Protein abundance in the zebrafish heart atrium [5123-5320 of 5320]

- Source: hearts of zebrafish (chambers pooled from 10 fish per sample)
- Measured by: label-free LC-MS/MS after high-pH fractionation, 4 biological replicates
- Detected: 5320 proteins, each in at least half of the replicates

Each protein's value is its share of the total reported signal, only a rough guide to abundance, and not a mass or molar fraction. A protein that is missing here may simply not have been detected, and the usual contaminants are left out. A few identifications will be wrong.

- SLC25A1; 0.55 ppm, detected in 2 of 4
- pofut2 (protein O-fucosyltransferase 2); 0.54 ppm, detected in 2 of 4
- angptl2b (angiopoietin-like 2b); 0.54 ppm, detected in 2 of 4
- ubr1 (ubiquitin protein ligase E3 component n-recognin 1); 0.54 ppm, detected in 2 of 4
- LOC799971 (chromosome 19 open reading frame 25); 0.54 ppm, detected in 2 of 4
- ppp2ca (protein phosphatase 2 (formerly 2A), catalytic subunit, alpha isoform); 0.53 ppm, detected in 2 of 4
- lmod1b (Uncharacterized protein); 0.53 ppm, detected in 3 of 4
- ddx41 (DEAD (Asp-Glu-Ala-Asp) box polypeptide 41); 0.53 ppm
- papolg (poly(A) polymerase gamma); 0.53 ppm, detected in 2 of 4
- lpin1 (lipin 1); 0.53 ppm, detected in 3 of 4
- wipf1b (WAS/WASL interacting protein family, member 1); 0.53 ppm, detected in 2 of 4
- si:ch211-264f5.6; 0.52 ppm, detected in 2 of 4
- nras (neuroblastoma RAS viral (v-ras) oncogene homolog); 0.52 ppm, detected in 2 of 4
- atg12 (ATG12 autophagy related 12 homolog (S. cerevisiae)); 0.52 ppm, detected in 2 of 4
- tgfbr2b (transforming growth factor, beta receptor II); 0.52 ppm, detected in 2 of 4
- lrrc20 (leucine rich repeat containing 20); 0.52 ppm, detected in 2 of 4
- aak1a (AP2 associated kinase 1); 0.52 ppm, detected in 2 of 4
- fastkd1 (FAST kinase domains 1); 0.51 ppm, detected in 3 of 4
- srp9 (signal recognition particle 9); 0.51 ppm, detected in 2 of 4
- try (trypsin); 0.51 ppm, detected in 2 of 4
- ociad2 (OCIA domain containing 2); 0.51 ppm, detected in 2 of 4
- nde1 (nudE nuclear distribution gene E homolog 1 (A. nidulans)); 0.51 ppm, detected in 2 of 4
- wnk4b; 0.5 ppm
- smpd2a (sphingomyelin phosphodiesterase 2a, neutral); 0.5 ppm, detected in 2 of 4
- gtf2a1 (general transcription factor IIA, 1); 0.5 ppm, detected in 2 of 4
- si:dkey-183i3.5; 0.5 ppm, detected in 2 of 4
- smad9 (MAD homolog 9 (Drosophila)); 0.49 ppm, detected in 2 of 4
- plxnb2b (plexin b2b); 0.49 ppm, detected in 2 of 4
- atg101 (Autophagy-related protein 101); 0.48 ppm, detected in 2 of 4
- lgals9l5; 0.48 ppm, detected in 2 of 4
- exosc4 (exosome component 4); 0.48 ppm, detected in 2 of 4
- arrb1 (arrestin, beta 1); 0.48 ppm, detected in 2 of 4
- atp9b (ATPase, class II, type 9B); 0.48 ppm, detected in 2 of 4
- p3h3 (leprecan-like 2); 0.48 ppm, detected in 2 of 4
- stk11 (serine/threonine kinase 11); 0.47 ppm, detected in 2 of 4
- lipf (lipase, gastric); 0.47 ppm, detected in 2 of 4
- gprc5c (G protein-coupled receptor, family C, group 5, member C); 0.47 ppm, detected in 2 of 4
- rab3ip (RAB3A interacting protein (rabin3)); 0.47 ppm, detected in 2 of 4
- cog5 (component of oligomeric golgi complex 5); 0.47 ppm, detected in 2 of 4
- dis3l2 (DIS3 mitotic control homolog (S. cerevisiae)-like 2); 0.47 ppm, detected in 2 of 4
- ano5b (anoctamin 5b); 0.47 ppm, detected in 2 of 4
- slc25a26 (Mitochondrial S-adenosylmethionine carrier protein); 0.47 ppm, detected in 2 of 4
- msto1 (Protein misato homolog 1); 0.46 ppm, detected in 2 of 4
- micall1a (MICAL-like 1); 0.46 ppm, detected in 2 of 4
- fkbp7 (FK506 binding protein 7); 0.46 ppm, detected in 2 of 4
- mgea5 (meningioma expressed antigen 5 (hyaluronidase)); 0.46 ppm, detected in 3 of 4
- slc7a6os (solute carrier family 7, member 6 opposite strand); 0.46 ppm, detected in 2 of 4
- zgc:153012 (TSC22 domain family, member 4); 0.46 ppm, detected in 2 of 4
- ankrd40 (ankyrin repeat domain 40); 0.46 ppm, detected in 2 of 4
- napbb (N-ethylmaleimide-sensitive factor attachment protein, beta); 0.46 ppm, detected in 3 of 4
- eif4e2 (eukaryotic translation initiation factor 4E family member 2); 0.45 ppm, detected in 2 of 4
- pdk2b (pyruvate dehydrogenase kinase, isoenzyme 2); 0.45 ppm, detected in 3 of 4
- fkbp11 (FK506 binding protein 11); 0.45 ppm
- col14a1b (Uncharacterized protein); 0.45 ppm, detected in 2 of 4
- si:ch73-71c20.5; 0.45 ppm, detected in 2 of 4
- zgc:114045 (ArfGAP with FG repeats 2); 0.44 ppm, detected in 2 of 4
- ngfrl (nerve growth factor receptor b); 0.44 ppm, detected in 2 of 4
- tap2a (ATP-binding cassette, sub-family B (MDR/TAP), member 3 like 1); 0.44 ppm, detected in 2 of 4
- vps72 (vacuolar protein sorting 72 homolog (S. cerevisiae)); 0.44 ppm, detected in 2 of 4
- hmcn1 (hemicentin 1); 0.44 ppm, detected in 2 of 4
- dhx8 (DEAH (Asp-Glu-Ala-His) box polypeptide 8); 0.43 ppm
- mapk13 (mitogen-activated protein kinase 13); 0.43 ppm, detected in 3 of 4
- znf384l (zinc finger protein 384 like); 0.43 ppm, detected in 3 of 4
- mettl3 (N(6)-adenosine-methyltransferase subunit METTL3); 0.43 ppm, detected in 2 of 4
- otud4 (OTU domain containing 4); 0.43 ppm, detected in 2 of 4
- imp3 (IMP3, U3 small nucleolar ribonucleoprotein, homolog (yeast)); 0.43 ppm, detected in 2 of 4
- ska2 (spindle and kinetochore associated complex subunit 2); 0.43 ppm, detected in 3 of 4
- raly (RNA binding protein, autoantigenic (hnRNP-associated with lethal yellow homolog (mouse))); 0.42 ppm, detected in 2 of 4
- aup1 (Lipid droplet-regulating VLDL assembly factor AUP1); 0.42 ppm, detected in 2 of 4
- cnot11 (CCR4-NOT transcription complex subunit 11); 0.42 ppm, detected in 2 of 4
- rfc3 (replication factor C (activator 1) 3); 0.42 ppm, detected in 2 of 4
- cc2d1b (coiled-coil and C2 domain containing 1B); 0.42 ppm, detected in 2 of 4
- ccdc115 (coiled-coil domain containing 115); 0.41 ppm, detected in 2 of 4
- mark2b (MAP/microtubule affinity-regulating kinase 2b); 0.41 ppm, detected in 2 of 4
- clic5a (chloride intracellular channel 5a); 0.41 ppm, detected in 2 of 4
- parp2 (poly (ADP-ribose) polymerase family, member 2); 0.41 ppm, detected in 2 of 4
- pgghg (ATH1, acid trehalase-like 1 (yeast)); 0.4 ppm, detected in 3 of 4
- MCC (mutated in colorectal cancers); 0.4 ppm, detected in 2 of 4
- slain2 (SLAIN motif family, member 2); 0.4 ppm, detected in 2 of 4
- wipi1 (WD repeat domain, phosphoinositide interacting 1); 0.4 ppm, detected in 2 of 4
- ndor1 (NADPH dependent diflavin oxidoreductase 1); 0.39 ppm, detected in 2 of 4
- aclyb (ATP citrate lyase b); 0.39 ppm, detected in 2 of 4
- cnot8 (CCR4-NOT transcription complex, subunit 8); 0.39 ppm, detected in 2 of 4
- vamp8 (vesicle-associated membrane protein 8 (endobrevin)); 0.39 ppm, detected in 3 of 4
- nisch (nischarin); 0.39 ppm, detected in 2 of 4
- slc9a6a (solute carrier family 9 (sodium/hydrogen exchanger), member 6a); 0.39 ppm, detected in 2 of 4
- vwa1 (von Willebrand factor A domain-containing protein 1); 0.39 ppm, detected in 2 of 4
- papss1 (3-phosphoadenosine 5-phosphosulfate synthase 1); 0.39 ppm, detected in 2 of 4
- gtf2e1 (general transcription factor IIE, polypeptide 1, alpha); 0.38 ppm, detected in 2 of 4
- itfg1 (Uncharacterized protein); 0.38 ppm, detected in 2 of 4
- mtmr12 (Myotubularin-related protein 12); 0.38 ppm, detected in 2 of 4
- ENSDARG00000060587 (BAI1-associated protein 2b); 0.38 ppm, detected in 2 of 4
- NUDT16; 0.38 ppm, detected in 2 of 4
- si:dkey-27p18.3 (si:dkey-27p18.3); 0.38 ppm, detected in 2 of 4
- exosc7 (exosome component 7); 0.37 ppm, detected in 2 of 4
- fbp1b (fructose-1,6-bisphosphatase 1b); 0.37 ppm, detected in 2 of 4
- phldb1b (pleckstrin homology-like domain, family B, member 1b); 0.37 ppm, detected in 2 of 4
- parp16 (poly (ADP-ribose) polymerase family, member 16); 0.37 ppm
- exosc5 (exosome component 5); 0.37 ppm, detected in 2 of 4
- khnyn; 0.37 ppm, detected in 2 of 4
- pdp2 (putative pyruvate dehydrogenase phosphatase isoenzyme 2); 0.36 ppm, detected in 3 of 4
- RPTOR (regulatory associated protein of MTOR, complex 1); 0.36 ppm, detected in 2 of 4
- yju2 (Splicing factor YJU2); 0.36 ppm, detected in 3 of 4
- rbm42 (RNA binding motif protein 42); 0.36 ppm, detected in 2 of 4
- LOC561109 (HECT domain containing E3 ubiquitin protein ligase 4); 0.36 ppm, detected in 2 of 4
- pvalb8 (parvalbumin 8); 0.36 ppm, detected in 2 of 4
- ptprsa (protein tyrosine phosphatase, receptor type, s, a); 0.35 ppm, detected in 2 of 4
- scel (sciellin); 0.35 ppm, detected in 2 of 4
- si:ch211-108c6.2; 0.35 ppm, detected in 2 of 4
- pdxdc1 (pyridoxal-dependent decarboxylase domain containing 1); 0.35 ppm, detected in 2 of 4
- fmnl3 (Formin-like protein 3); 0.35 ppm, detected in 2 of 4
- fam213b (family with sequence similarity 213, member B); 0.35 ppm, detected in 2 of 4
- alcamb (activated leukocyte cell adhesion molecule b); 0.35 ppm, detected in 2 of 4
- PRRC2B (proline-rich coiled-coil 2B); 0.34 ppm, detected in 2 of 4
- rbms1a (RNA binding motif, single stranded interacting protein 1a); 0.34 ppm, detected in 2 of 4
- creld1b (Uncharacterized protein); 0.34 ppm, detected in 2 of 4
- zgc:112982; 0.34 ppm, detected in 2 of 4
- cyp17a2 (cytochrome P450, family 17, subfamily A, polypeptide 2); 0.34 ppm, detected in 2 of 4
- loxl4 (lysyl oxidase-like 4); 0.34 ppm, detected in 2 of 4
- phf8 (Histone lysine demethylase PHF8); 0.33 ppm, detected in 2 of 4
- sparc (secreted acidic cysteine rich glycoprotein); 0.33 ppm, detected in 2 of 4
- arhgap29a (Rho GTPase activating protein 29a); 0.33 ppm, detected in 2 of 4
- fbxw2 (F-box and WD repeat domain containing 2); 0.33 ppm, detected in 2 of 4
- rel (v-rel reticuloendotheliosis viral oncogene homolog); 0.33 ppm, detected in 2 of 4
- arg2 (arginase, type II); 0.31 ppm, detected in 2 of 4
- gosr1 (golgi SNAP receptor complex member 1); 0.31 ppm, detected in 2 of 4
- utp18 (UTP18 small subunit (SSU) processome component homolog (yeast)); 0.31 ppm, detected in 2 of 4
- plekha1b (pleckstrin homology domain containing, family A (phosphoinositide binding specific) member 1); 0.31 ppm, detected in 2 of 4
- chpt1 (Cholinephosphotransferase 1); 0.31 ppm, detected in 2 of 4
- mtrr (5-methyltetrahydrofolate-homocysteine methyltransferase reductase); 0.31 ppm, detected in 2 of 4
- med22 (mediator complex subunit 22); 0.31 ppm, detected in 2 of 4
- egln1b (egl nine homolog 1 (C. elegans)); 0.31 ppm, detected in 2 of 4
- SUSD2 (sushi domain containing 2); 0.31 ppm, detected in 2 of 4
- raf1a (v-raf-1 murine leukemia viral oncogene homolog 1a); 0.3 ppm, detected in 2 of 4
- mtdhb (metadherin b); 0.3 ppm, detected in 2 of 4
- elp6 (Elongator complex protein 6); 0.3 ppm, detected in 2 of 4
- smg6 (Smg-6 homolog, nonsense mediated mRNA decay factor (C. elegans)); 0.3 ppm, detected in 2 of 4
- nme7 (non-metastatic cells 7, protein expressed in (nucleoside-diphosphate kinase)); 0.29 ppm, detected in 2 of 4
- mospd2 (motile sperm domain containing 2); 0.29 ppm, detected in 2 of 4
- use1 (unconventional SNARE in the ER 1 homolog (S. cerevisiae)); 0.29 ppm, detected in 2 of 4
- ZNFX1 (zinc finger, NFX1-type containing 1); 0.29 ppm, detected in 2 of 4
- ptk2.2 (protein tyrosine kinase 2b); 0.29 ppm, detected in 2 of 4
- LOC563140; 0.28 ppm, detected in 2 of 4
- nudt7 (nudix (nucleoside diphosphate linked moiety X)-type motif 7); 0.28 ppm, detected in 2 of 4
- cylda (cylindromatosis (turban tumor syndrome), a); 0.27 ppm, detected in 2 of 4
- rbm7 (RNA-binding protein 7); 0.27 ppm, detected in 2 of 4
- MCUR1 (mitochondrial calcium uniporter regulator 1); 0.27 ppm, detected in 2 of 4
- gtf2b (general transcription factor IIB); 0.27 ppm, detected in 2 of 4
- scaf11 (SR-related CTD-associated factor 11); 0.27 ppm, detected in 2 of 4
- zgc:77739 (chromosome 4 open reading frame 33); 0.27 ppm, detected in 2 of 4
- spryd7b (SPRY domain containing 7b); 0.27 ppm, detected in 2 of 4
- ENSDARG00000089657 (Uncharacterized protein); 0.26 ppm, detected in 2 of 4
- PTPN6 (protein tyrosine phosphatase, non-receptor type 6); 0.26 ppm, detected in 2 of 4
- tubgcp3 (tubulin, gamma complex associated protein 3); 0.26 ppm, detected in 2 of 4
- mphosph6 (M-phase phosphoprotein 6); 0.26 ppm, detected in 2 of 4
- grip1 (glutamate receptor interacting protein 1); 0.26 ppm, detected in 2 of 4
- WBP11 (WW domain binding protein 11); 0.26 ppm, detected in 2 of 4
- fam171a1 (family with sequence similarity 171, member A1); 0.26 ppm, detected in 2 of 4
- OGFOD3 (2-oxoglutarate and iron-dependent oxygenase domain containing 3); 0.26 ppm, detected in 2 of 4
- ntng2a (netrin g2a); 0.26 ppm, detected in 2 of 4
- aasdhppt (aminoadipate-semialdehyde dehydrogenase-phosphopantetheinyl transferase); 0.25 ppm, detected in 2 of 4
- tcp11l2 (t-complex 11 (mouse)-like 2); 0.25 ppm, detected in 2 of 4
- gfra3 (GDNF family receptor alpha 3); 0.25 ppm, detected in 2 of 4
- tnni2a.1 (troponin I, skeletal, fast 2a, tandem duplicate 1); 0.25 ppm, detected in 3 of 4
- dip2a (DIP2 disco-interacting protein 2 homolog A); 0.25 ppm, detected in 2 of 4
- scocb (short coiled-coil protein b); 0.24 ppm, detected in 2 of 4
- gpatch11 (G patch domain containing 11); 0.24 ppm, detected in 2 of 4
- wdr47b (WD repeat domain 47b); 0.24 ppm, detected in 2 of 4
- smyd1a (SET and MYND domain containing 1a); 0.24 ppm, detected in 3 of 4
- ncaph (non-SMC condensin I complex, subunit H); 0.24 ppm, detected in 2 of 4
- zmp:0000001175 (Uncharacterized protein); 0.24 ppm, detected in 2 of 4
- clic3 (chloride intracellular channel a); 0.23 ppm, detected in 2 of 4
- HPDL (4-hydroxyphenylpyruvate dioxygenase-like); 0.23 ppm, detected in 2 of 4
- capn5a (calpain 5a); 0.23 ppm, detected in 2 of 4
- zdhhc8b (Palmitoyltransferase ZDHHC8B); 0.23 ppm, detected in 2 of 4
- tmem214 (transmembrane protein 214); 0.22 ppm, detected in 2 of 4
- krtt1c19e (si:dkeyp-113d7.4); 0.2 ppm, detected in 2 of 4
- triobpb (TRIO and F-actin binding protein); 0.2 ppm, detected in 2 of 4
- trip6 (Uncharacterized protein); 0.2 ppm, detected in 2 of 4
- gja5b (connexin 41.8); 0.19 ppm, detected in 2 of 4
- panx3 (pannexin 3); 0.19 ppm, detected in 2 of 4
- scgn (Secretagogin); 0.19 ppm, detected in 2 of 4
- sc:d217; 0.18 ppm, detected in 2 of 4
- crym (crystallin, mu); 0.17 ppm, detected in 2 of 4
- fam208ab (family with sequence similarity 208, member Ab); 0.16 ppm, detected in 2 of 4
- zgc:174863; 0.16 ppm, detected in 2 of 4
- fam63b (family with sequence similarity 63, member B); 0.15 ppm, detected in 2 of 4
- dph2 (DPH2 homolog (S. cerevisiae)); 0.15 ppm, detected in 2 of 4
- znf618 (zinc finger protein 618); 0.14 ppm, detected in 2 of 4
- fuca1.1 (fucosidase, alpha-L- 1, tissue); 0.14 ppm, detected in 2 of 4
- zc3h18 (Zinc finger CCCH domain-containing protein 18); 0.13 ppm, detected in 2 of 4
- anapc1 (anaphase promoting complex subunit 1); 0.13 ppm, detected in 2 of 4
- caspbl (caspase b, like); 0.11 ppm, detected in 2 of 4
- rhpn2 (rhophilin, Rho GTPase binding protein 2); 0.11 ppm, detected in 2 of 4
- nedd1 (neural precursor cell expressed, developmentally down-regulated 1); 0.11 ppm, detected in 2 of 4
- ncam3 (si:dkey-77d17.6); 0.085 ppm, detected in 2 of 4
- tcaim (T cell activation inhibitor, mitochondrial); 0.084 ppm, detected in 2 of 4
- spry2 (sprouty homolog 2); 0.043 ppm, detected in 2 of 4